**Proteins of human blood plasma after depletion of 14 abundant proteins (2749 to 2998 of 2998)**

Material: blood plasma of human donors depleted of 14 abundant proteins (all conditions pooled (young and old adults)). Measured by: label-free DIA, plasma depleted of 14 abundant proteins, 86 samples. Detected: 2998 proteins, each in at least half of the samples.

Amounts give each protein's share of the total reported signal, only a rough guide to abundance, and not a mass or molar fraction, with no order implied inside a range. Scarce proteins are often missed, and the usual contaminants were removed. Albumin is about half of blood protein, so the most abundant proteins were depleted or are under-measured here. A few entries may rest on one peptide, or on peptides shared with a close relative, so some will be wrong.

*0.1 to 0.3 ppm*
  AAMDC (Mth938 domain-containing protein)
  ACAA2 (3-ketoacyl-CoA thiolase, mitochondrial)
  ACP6 (Lysophosphatidic acid phosphatase type 6)
  ADGRE1 (Adhesion G protein-coupled receptor E1)
  ANXA4 (Annexin A4)
  APOL2 (Apolipoprotein L2)
  ARHGAP25 (Rho GTPase-activating protein 25)
  ATG7 (Ubiquitin-like modifier-activating enzyme ATG7)
  ATP1B3 (Sodium/potassium-transporting ATPase subunit beta-3)
  B3GNT5 (Lactosylceramide 1,3-N-acetyl-beta-D-glucosaminyltransferase)
  BANK1 (B-cell scaffold protein with ankyrin repeats)
  BHMT2 (S-methylmethionine--homocysteine S-methyltransferase BHMT2)
  BRCC3 (Lys-63-specific deubiquitinase BRCC36)
  BST2 (Bone marrow stromal antigen 2)
  C1GALT1 (Glycoprotein-N-acetylgalactosamine 3-beta-galactosyltransferase 1)
  CAMK2D (Calcium/calmodulin-dependent protein kinase type II subunit delta)
  CD163L1 (Scavenger receptor cysteine-rich type 1 protein M160)
  CHKB (Choline/ethanolamine kinase)
  CLASP1 (CLIP-associating protein 1)
  CLIP1 (CAP-Gly domain-containing linker protein 1)
  CLSTN2 (Calsyntenin-2)
  COL11A1 (Collagen alpha-1(XI) chain)
  COL6A5 (Collagen alpha-5(VI) chain)
  COMT (Catechol O-methyltransferase)
  CPXM1 (Probable carboxypeptidase X1)
  CUL4A (Cullin-4A)
  DDAH1 (N(G),N(G)-dimethylarginine dimethylaminohydrolase 1)
  DHX9 (ATP-dependent RNA helicase A)
  DPEP1 (Dipeptidase 1)
  DPYSL3 (Dihydropyrimidinase-related protein 3)
  DUSP23 (Dual specificity protein phosphatase 23)
  EIF3CL/EIF3C (Eukaryotic translation initiation factor 3 subunit C-like protein)
  EIF3E (Eukaryotic translation initiation factor 3 subunit E)
  EIF3M (Eukaryotic translation initiation factor 3 subunit M)
  ELAVL1 (ELAV-like protein 1)
  EVL (Ena/VASP-like protein)
  FADD (FAS-associated death domain protein)
  FAM180A (Protein FAM180A)
  FKBP5 (Peptidyl-prolyl cis-trans isomerase FKBP5)
  FNDC1 (Fibronectin type III domain-containing protein 1)
  FSTL4 (Follistatin-related protein 4)
  GIPC1 (PDZ domain-containing protein GIPC1)
  GLRX (Glutaredoxin-1)
  GLUL (Glutamine synthetase)
  GORASP2 (Golgi reassembly-stacking protein 2)
  GSDMA (Gasdermin-A)
  GSTK1 (Glutathione S-transferase kappa 1)
  HAAO (3-hydroxyanthranilate 3,4-dioxygenase)
  HSPA14 (Heat shock 70 kDa protein 14)
  IGHE (Immunoglobulin heavy constant epsilon)
  IGHV3-74 (Immunoglobulin heavy variable 3-74)
  IGHV4-28 (Immunoglobulin heavy variable 4-28)
  IGLV9-49 (Immunoglobulin lambda variable 9-49)
  IGSF21 (Immunoglobulin superfamily member 21)
  IL3RA (Interleukin-3 receptor subunit alpha)
  INPP5B (Type II inositol 1,4,5-trisphosphate 5-phosphatase)
  ISM1 (Isthmin-1)
  ITGB5 (Integrin beta-5)
  KLK8 (Kallikrein-8)
  KRT7 (Keratin, type II cytoskeletal 7)
  LAMB3 (Laminin subunit beta-3)
  LAMC2 (Laminin subunit gamma-2)
  LARS1 (Leucine--tRNA ligase, cytoplasmic)
  LILRB4 (Leukocyte immunoglobulin-like receptor subfamily B member 4)
  LIMD2 (LIM domain-containing protein 2)
  LRRC59 (Leucine-rich repeat-containing protein 59)
  LUC7L (Putative RNA-binding protein Luc7-like 1)
  MAP1S (Microtubule-associated protein 1S)
  MBTPS1 (Membrane-bound transcription factor site-1 protease)
  MGMT (Methylated-DNA--protein-cysteine methyltransferase)
  MMP1 (Interstitial collagenase)
  MTSS1 (Protein MTSS 1)
  NAA50 (N-alpha-acetyltransferase 50)
  NFKB1 (Nuclear factor NF-kappa-B p105 subunit)
  NTAN1 (Protein N-terminal asparagine amidohydrolase)
  OPTN (Optineurin)
  OSGEP (tRNA N6-adenosine threonylcarbamoyltransferase)
  OXR1 (Oxidation resistance protein 1)
  PAPSS2 (Bifunctional 3'-phosphoadenosine 5'-phosphosulfate synthase 2)
  PGAM2 (Phosphoglycerate mutase 2)
  PIK3CG (Phosphatidylinositol 4,5-bisphosphate 3-kinase catalytic subunit gamma isoform)
  PLIN4 (Perilipin-4)
  PLSCR3 (Phospholipid scramblase 3)
  PPP2R2A (Serine/threonine-protein phosphatase 2A 55 kDa regulatory subunit B alpha isoform)
  PRKAB2 (5'-AMP-activated protein kinase subunit beta-2)
  PSME4 (Proteasome activator complex subunit 4)
  PTMA (Prothymosin alpha)
  RAB2B (Ras-related protein Rab-2B)
  RAB3GAP2 (Rab3 GTPase-activating protein non-catalytic subunit)
  RELA (Transcription factor p65)
  RPLP2 (Large ribosomal subunit protein P2)
  RPS14 (Small ribosomal subunit protein uS11)
  RPS3A (Small ribosomal subunit protein eS1)
  SAA2 (Serum amyloid A-2 protein)
  SEPHS2 (Selenide, water dikinase 2)
  SERPINA12 (Serpin A12)
  SETSIP/SET (Protein SETSIP)
  SMTN (Smoothelin)
  SPCS3 (Signal peptidase complex subunit 3)
  SPINK9 (Serine protease inhibitor Kazal-type 9)
  STXBP3 (Syntaxin-binding protein 3)
  SUMO2 (Small ubiquitin-related modifier 2)
  TBCE (Tubulin-specific chaperone E)
  TEC (Tyrosine-protein kinase Tec)
  THBD (Thrombomodulin)
  TSNAX (Translin-associated protein X)
  USP9X (Ubiquitin carboxyl-terminal hydrolase 9X)
  VIL1 (Villin-1)
  VPS36 (Vacuolar protein-sorting-associated protein 36)
  VWC2 (Brorin)
  WDR77 (Methylosome protein WDR77)

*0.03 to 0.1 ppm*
  ABCF1 (ATP-binding cassette sub-family F member 1)
  ACE2 (Angiotensin-converting enzyme 2)
  ACOT1 (Acyl-coenzyme A thioesterase 1)
  ACP3 (Prostatic acid phosphatase)
  ACTB (Actin, cytoplasmic 1)
  AIFM1 (Apoptosis-inducing factor 1, mitochondrial)
  AKR1B10 (Aldo-keto reductase family 1 member B10)
  AKR1C4 (Aldo-keto reductase family 1 member C4)
  AKR7A3 (Aldo-keto reductase family 7 member A3)
  ALPG (Alkaline phosphatase, germ cell type)
  AMDHD1 (Probable imidazolonepropionase)
  AMOTL1 (Angiomotin-like protein 1)
  AP3D1 (AP-3 complex subunit delta-1)
  ARF6 (ADP-ribosylation factor 6)
  ARSB (Arylsulfatase B)
  ASPSCR1 (Tether containing UBX domain for GLUT4)
  ATP1A1 (Sodium/potassium-transporting ATPase subunit alpha-1)
  ATP6V1D (V-type proton ATPase subunit D)
  CAPN7 (Calpain-7)
  CD160 (CD160 antigen)
  CD1D (Antigen-presenting glycoprotein CD1d)
  CD200 (OX-2 membrane glycoprotein)
  CD6 (T-cell differentiation antigen CD6)
  CD82 (CD82 antigen)
  CDK2 (Cyclin-dependent kinase 2)
  CDK5RAP3 (CDK5 regulatory subunit-associated protein 3)
  CLINT1 (Clathrin interactor 1)
  COPG2 (Coatomer subunit gamma-2)
  CTPS2 (CTP synthase 2)
  CX3CL1 (Fractalkine)
  DIPK1C (Divergent protein kinase domain 1C)
  DPYS (Dihydropyrimidinase)
  DTX3L (E3 ubiquitin-protein ligase DTX3L)
  EEFSEC (Selenocysteine-specific elongation factor)
  EIF1AX (Eukaryotic translation initiation factor 1A, X-chromosomal)
  EIPR1 (EARP and GARP complex-interacting protein 1)
  EPN1 (Epsin-1)
  FGGY (FGGY carbohydrate kinase domain-containing protein)
  FLOT1 (Flotillin-1)
  FNTA (Protein farnesyltransferase/geranylgeranyltransferase type-1 subunit alpha)
  FOLH1 (Glutamate carboxypeptidase 2)
  G3BP1 (Ras GTPase-activating protein-binding protein 1)
  GET3 (ATPase GET3)
  GFPT1 (Glutamine--fructose-6-phosphate aminotransferase [isomerizing] 1)
  GOLPH3 (Golgi phosphoprotein 3)
  HBS1L (HBS1-like protein)
  HIKESHI (Protein Hikeshi)
  HMGA1 (High mobility group protein HMG-I/HMG-Y)
  HNRNPF (Heterogeneous nuclear ribonucleoprotein F)
  HNRNPU (Heterogeneous nuclear ribonucleoprotein U)
  HSD17B10 (3-hydroxyacyl-CoA dehydrogenase type-2)
  HSPD1 (60 kDa heat shock protein, mitochondrial)
  IAH1 (Isoamyl acetate-hydrolyzing esterase 1 homolog)
  IFI35 (Interferon-induced 35 kDa protein)
  IGHV3-64 (Immunoglobulin heavy variable 3-64)
  IGHV3-64D (Immunoglobulin heavy variable 3-64D)
  IGKV1-12/IGKV1D-12 (Immunoglobulin kappa variable 1-12)
  IMPDH2 (Inosine-5'-monophosphate dehydrogenase 2)
  ISOC2 (Isochorismatase domain-containing protein 2)
  IVL (Involucrin)
  KTN1 (Kinectin)
  LAMTOR3 (Ragulator complex protein LAMTOR3)
  LRP1B (Low-density lipoprotein receptor-related protein 1B)
  LRRC32 (Transforming growth factor beta activator LRRC32)
  LRRC57 (Leucine-rich repeat-containing protein 57)
  LYPLA2 (Acyl-protein thioesterase 2)
  MACF1 (Microtubule-actin cross-linking factor 1, isoforms 1/2/3/4/5)
  MAP2K3 (Dual specificity mitogen-activated protein kinase kinase 3)
  MARCKSL1 (MARCKS-related protein)
  MARK2 (Serine/threonine-protein kinase MARK2)
  MEAK7 (MTOR-associated protein MEAK7)
  MTDH (Protein LYRIC)
  MUC6 (Mucin-6)
  MYO1C (Unconventional myosin-Ic)
  NCF4 (Neutrophil cytosol factor 4)
  NCR3LG1 (Natural cytotoxicity triggering receptor 3 ligand 1)
  NELL1 (Protein kinase C-binding protein NELL1)
  NUBP1 (Cytosolic Fe-S cluster assembly factor NUBP1)
  OTOA (Otoancorin)
  P4HA1 (Prolyl 4-hydroxylase subunit alpha-1)
  PCCB (Propionyl-CoA carboxylase beta chain, mitochondrial)
  PCSK5 (Proprotein convertase subtilisin/kexin type 5)
  PDXP (Chronophin)
  PGAP6 (Post-GPI attachment to proteins factor 6)
  PIP5K1C (Phosphatidylinositol 4-phosphate 5-kinase type-1 gamma)
  PLA2G4A (Cytosolic phospholipase A2)
  PLAU (Urokinase-type plasminogen activator)
  PLS1 (Plastin-1)
  PNPO (Pyridoxine-5'-phosphate oxidase)
  PPP1R14B (Protein phosphatase 1 regulatory subunit 14B)
  PPP1R2 (Protein phosphatase inhibitor 2)
  PPP1R3D (Protein phosphatase 1 regulatory subunit 3D)
  PRB3 (Basic salivary proline-rich protein 3)
  PRH1 (Salivary acidic proline-rich phosphoprotein 1/2)
  PRKAR1B (cAMP-dependent protein kinase type I-beta regulatory subunit)
  PRRG4 (Transmembrane gamma-carboxyglutamic acid protein 4)
  PSMG1 (Proteasome assembly chaperone 1)
  PTPN23 (Tyrosine-protein phosphatase non-receptor type 23)
  PTPRA (Receptor-type tyrosine-protein phosphatase alpha)
  PUF60 (Poly(U)-binding-splicing factor PUF60)
  RAB37 (Ras-related protein Rab-37)
  RANBP3 (Ran-binding protein 3)
  RBM3 (RNA-binding protein 3)
  RBMX (RNA-binding motif protein, X chromosome)
  REEP5 (Receptor expression-enhancing protein 5)
  RILP (Rab-interacting lysosomal protein)
  RP2 (Protein XRP2)
  RPL7 (Large ribosomal subunit protein uL30)
  RPS18 (Small ribosomal subunit protein uS13)
  RPS6KA1 (Ribosomal protein S6 kinase alpha-1)
  SCLY (Selenocysteine lyase)
  SEPHS1 (Selenide, water dikinase 1)
  SFRP2 (Secreted frizzled-related protein 2)
  SH3PXD2A (SH3 and PX domain-containing protein 2A)
  SNX15 (Sorting nexin-15)
  SPINT2 (Kunitz-type protease inhibitor 2)
  ST6GAL2 (Beta-galactoside alpha-2,6-sialyltransferase 2)
  STRN4 (Striatin-4)
  STX12 (Syntaxin-12)
  TATDN1 (Deoxyribonuclease TATDN1)
  TMEM130 (Transmembrane protein 130)
  TMEM132D (Transmembrane protein 132D)
  TNFRSF10C (Tumor necrosis factor receptor superfamily member 10C)
  TNFSF12 (Tumor necrosis factor ligand superfamily member 12)
  TNFSF13B (Tumor necrosis factor ligand superfamily member 13B)
  TRNT1 (CCA tRNA nucleotidyltransferase 1, mitochondrial)
  UBE2F (NEDD8-conjugating enzyme UBE2F)
  UBR4 (E3 ubiquitin-protein ligase UBR4)
  UFL1 (E3 UFM1-protein ligase 1)
  UGDH (UDP-glucose 6-dehydrogenase)
  VGF (Neurosecretory protein VGF)
  VPS13A (Intermembrane lipid transfer protein VPS13A)
  VPS13C (Intermembrane lipid transfer protein VPS13C)
  VPS33B (Vacuolar protein sorting-associated protein 33B)
  XRCC6 (X-ray repair cross-complementing protein 6)
  ZFAND1 (AN1-type zinc finger protein 1)

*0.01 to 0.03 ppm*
  CELSR2 (Cadherin EGF LAG seven-pass G-type receptor 2)
  EEA1 (Early endosome antigen 1)
  KARS1 (Lysine--tRNA ligase)